**Galacto-N-biose**

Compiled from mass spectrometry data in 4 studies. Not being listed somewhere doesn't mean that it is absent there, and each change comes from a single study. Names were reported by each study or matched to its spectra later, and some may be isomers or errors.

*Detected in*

• intestinal lumen (Homo sapiens) — 1 study
• stool (Homo sapiens) — 1 study
• A549 cells (Homo sapiens) — 1 study
• A549 cells (Homo sapiens with Rickettsia parkeri) — 1 study
• lung airways (Mus musculus) — 1 study
• heart (Mus musculus) — 1 study

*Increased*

• microdissected lung airways of adult female BALB/c mice | house dust mite sensitization vs saline, filtered air | 2.5x (n=8)
• microdissected lung airways of adult male BALB/c mice | house dust mite sensitization vs saline, filtered air | 3.7x (n=8)